## DNAAF3, Dynein axonemal assembly factor 3, Homo sapiens

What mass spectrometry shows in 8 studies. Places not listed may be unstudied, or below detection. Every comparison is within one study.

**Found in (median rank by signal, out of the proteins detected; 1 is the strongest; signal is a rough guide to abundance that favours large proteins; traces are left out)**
testis	rank 1600 of 5700 (1 study)
small airway	rank 1300 of 2600 (1 study)
honeycomb cyst airway	rank 1900 of 3500 (1 study)
nasal epithelium ALI culture	rank 2800 of 4300 (1 study)
bronchoalveolar lavage fluid	rank 2900 of 4600 (1 study)

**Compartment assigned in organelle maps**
cytosol	NCI-H2009 cells

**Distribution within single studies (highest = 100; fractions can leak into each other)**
HCC1419 cells 100, HCC1143 cells 57, MDA-MB-157 cells 55, T47D cells 47, down to HCC38 cells 34

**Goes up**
miR-34a vs negative control siRNA, in human HEK293T cells: 1.3× (n=5)

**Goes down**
STIL vs FOXJ1-negative epithelium, in laser-microdissected epithelial cells from human fallopian tube lesions and high-grade serous carcinoma: 2.1× (n=8)
p53 signature vs FOXJ1-negative epithelium, in laser-microdissected epithelial cells from human fallopian tube lesions and high-grade serous carcinoma: 2.2× (n=5)
SARS-CoV-2 infection (72 h) vs mock infection, in primary human nasal epithelial cells differentiated at air-liquid interface: 2× (n=6)

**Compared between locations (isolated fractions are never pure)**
FOXJ1-positive vs FOXJ1-negative epithelium, in laser-microdissected epithelial cells from human fallopian tube lesions and high-grade serous carcinoma: 3.1× higher (n=25)